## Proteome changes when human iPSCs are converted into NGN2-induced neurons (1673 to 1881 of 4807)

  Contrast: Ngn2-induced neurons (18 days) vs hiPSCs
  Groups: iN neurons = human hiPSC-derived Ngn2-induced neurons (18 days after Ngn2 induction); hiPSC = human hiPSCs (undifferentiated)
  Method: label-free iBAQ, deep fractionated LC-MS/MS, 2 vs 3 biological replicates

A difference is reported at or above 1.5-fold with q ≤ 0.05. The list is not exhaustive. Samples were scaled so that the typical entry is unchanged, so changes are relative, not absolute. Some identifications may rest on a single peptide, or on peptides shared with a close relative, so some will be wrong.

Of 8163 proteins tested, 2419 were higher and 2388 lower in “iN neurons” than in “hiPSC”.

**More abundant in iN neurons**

| Gene | Fold |
| --- | --- |
| ARHGEF11 | 7.8x |
| PDXP | 7.7x |
| GLIPR2 | 7.7x |
| ACSF2 | 7.7x |
| MEGF8 | 7.7x |
| ACBD5 | 7.7x |
| RAB3A | 7.7x |
| TUBB2B | 7.7x |
| ATP6AP1 | 7.7x |
| SLC27A1 | 7.7x |
| PPP1R1A | 7.7x |
| MTFR1L | 7.7x |
| PTPRN2 | 7.7x |
| TTC21B | 7.6x |
| PDE2A | 7.6x |
| MARK4 | 7.6x |
| ZNF91 | 7.6x |
| INPP4A | 7.6x |
| NSF | 7.6x |
| PRKX | 7.6x |
| XPR1 | 7.6x |
| KIF5C | 7.6x |
| ASPHD2 | 7.6x |
| SV2A | 7.5x |
| ARHGAP23 | 7.5x |
| AKAP6 | 7.5x |
| MPP2 | 7.5x |
| MAPK8IP3 | 7.5x |
| ROBO2 | 7.5x |
| GRIA1 | 7.5x |
| PPIP5K1 | 7.5x |
| MICU3 | 7.5x |
| CDH2 | 7.5x |
| TTC7B | 7.5x |
| NT5C2 | 7.4x |
| CYRIA | 7.4x |
| RAP1GAP | 7.4x |
| SPATA2L | 7.4x |
| TRAPPC10 | 7.4x |
| RMND1 | 7.4x |
| HOMER2 | 7.4x |
| ULK3 | 7.4x |
| RNF170 | 7.4x |
| MPC2 | 7.4x |
| EVI5 | 7.4x |
| CLSTN2 | 7.3x |
| DGKA | 7.3x |
| DOCK4 | 7.3x |
| RIMS1 | 7.3x |
| CCDC93 | 7.3x |
| GPRIN2 | 7.3x |
| GRK5 | 7.3x |
| FXYD7 | 7.3x |
| ACADS | 7.3x |
| KIF26B | 7.3x |
| CEP170 | 7.3x |
| PALM | 7.3x |
| NAGK | 7.3x |
| DNM1 | 7.3x |
| PDK1 | 7.3x |
| LRP4 | 7.2x |
| ANGEL2 | 7.2x |
| WDR17 | 7.2x |
| C8orf88 | 7.2x |
| FSD1 | 7.2x |
| RER1 | 7.2x |
| PAFAH1B3 | 7.2x |
| SERPINB9 | 7.2x |
| GNA11 | 7.2x |
| ATP1A3 | 7.2x |
| NOVA2 | 7.2x |
| MTMR7 | 7.2x |
| ARHGAP21 | 7.1x |
| SRL | 7.1x |
| RASAL2 | 7.1x |
| LONRF2 | 7.1x |
| GNG4 | 7.1x |
| SLC18A3 | 7.1x |
| PAG1 | 7.1x |
| PREX1 | 7x |
| SLIT2 | 7x |
| CLU | 7x |
| DCHS1 | 7x |
| ME1 | 7x |
| RGMA | 7x |
| FIG4 | 7x |
| NDUFAF1 | 7x |
| FRY | 7x |
| KRTCAP2 | 6.9x |
| IMPDH1 | 6.9x |
| PDP1 | 6.9x |
| EFR3B | 6.9x |
| CCDC90B | 6.9x |
| SNX18 | 6.9x |
| VPS50 | 6.9x |
| SZT2 | 6.8x |
| EPDR1 | 6.8x |
| CNTNAP4 | 6.8x |
| RNF123 | 6.8x |
| NUCKS1 | 6.8x |
| PKIA | 6.8x |
| SRSF12 | 6.8x |
| HTRA2 | 6.8x |
| RPL14 | 6.7x |
| MAP3K12 | 6.7x |

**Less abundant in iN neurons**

| Symbol | Fold |
| --- | --- |
| RRP36 | 4.6x |
| MYCBP | 4.6x |
| DNAJC25 | 4.6x |
| PRMT7 | 4.6x |
| GINS1 | 4.6x |
| ZFAND6 | 4.5x |
| ARAP3 | 4.5x |
| HPS3 | 4.5x |
| TRMT13 | 4.5x |
| CCNK | 4.5x |
| RRP9 | 4.5x |
| RPS28 | 4.5x |
| DHX37 | 4.5x |
| EIF3M | 4.5x |
| DIMT1 | 4.5x |
| ADSL | 4.5x |
| HDDC3 | 4.5x |
| POLA1 | 4.5x |
| BET1L | 4.5x |
| NME6 | 4.5x |
| MYO19 | 4.5x |
| FRAS1 | 4.5x |
| FKBP10 | 4.5x |
| CMTM6 | 4.5x |
| LAPTM4A | 4.5x |
| TSR1 | 4.5x |
| MCM6 | 4.5x |
| ACTN1 | 4.5x |
| BTF3 | 4.5x |
| ANP32E | 4.5x |
| BCAS2 | 4.5x |
| HMG20B | 4.5x |
| INPP5B | 4.4x |
| NIFK | 4.4x |
| THADA | 4.4x |
| MCM2 | 4.4x |
| UTP15 | 4.4x |
| UNG | 4.4x |
| EXOSC2 | 4.4x |
| CKAP2 | 4.4x |
| SYPL1 | 4.4x |
| NSUN3 | 4.4x |
| RPAP3 | 4.4x |
| WDR62 | 4.4x |
| EIF4B | 4.4x |
| RFXAP | 4.4x |
| BCCIP | 4.4x |
| IPO5 | 4.4x |
| BST2 | 4.4x |
| SPTY2D1 | 4.4x |
| PACSIN3 | 4.4x |
| NCAPG2 | 4.4x |
| ZNF407 | 4.3x |
| THUMPD3 | 4.3x |
| PARD6B | 4.3x |
| BET1 | 4.3x |
| BCL9L | 4.3x |
| NCL | 4.3x |
| SDC4 | 4.3x |
| MCM3AP | 4.3x |
| AURKA | 4.3x |
| NUP50 | 4.3x |
| WDR75 | 4.3x |
| GSKIP | 4.3x |
| PALS2 | 4.3x |
| ADNP2 | 4.3x |
| CDC123 | 4.3x |
| DCAF13 | 4.3x |
| ATF7IP | 4.3x |
| EIF3G | 4.3x |
| ANKRD40 | 4.3x |
| SNUPN | 4.2x |
| ZNG1B | 4.2x |
| SMARCC1 | 4.2x |
| DPH2 | 4.2x |
| PWP2 | 4.2x |
| HEATR1 | 4.2x |
| CARMIL1 | 4.2x |
| CBX1 | 4.2x |
| DPF2 | 4.2x |
| RPS12 | 4.2x |
| UBXN8 | 4.2x |
| VCAN | 4.2x |
| TLK1 | 4.2x |
| CTH | 4.2x |
| TATDN1 | 4.2x |
| POLR3D | 4.2x |
| RPF2 | 4.2x |
| ZNF69 | 4.2x |
| MNAT1 | 4.2x |
| FAM13A | 4.2x |
| DCAF15 | 4.2x |
| EPB41L2 | 4.2x |
| SLC16A1 | 4.2x |
| MICU2 | 4.2x |
| PRKD3 | 4.2x |
| NSD1 | 4.2x |
| EIF3B | 4.2x |
| WDR76 | 4.2x |
| PKD2 | 4.2x |
| ATN1 | 4.2x |
| EIF5 | 4.2x |
| CBX2 | 4.2x |
| UQCC2 | 4.2x |